Title: Trypanosoma brucei Uncharacterized protein (Tb927.3.4140)

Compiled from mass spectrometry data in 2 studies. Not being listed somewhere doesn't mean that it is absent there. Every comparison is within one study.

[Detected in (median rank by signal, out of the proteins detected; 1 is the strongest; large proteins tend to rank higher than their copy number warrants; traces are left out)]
bloodstream form — #2200 of 3900 (1 study)

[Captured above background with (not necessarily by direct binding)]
anti-GFP pull-downs from Trypanosoma brucei bloodstream-form cells | YFP-BDF3 pull-down vs untagged control | quantified only in BDF3 (n=3)
anti-GFP pull-downs from Trypanosoma brucei bloodstream-form cells | YFP-BDF5 pull-down vs untagged control | quantified only in BDF5 (n=3)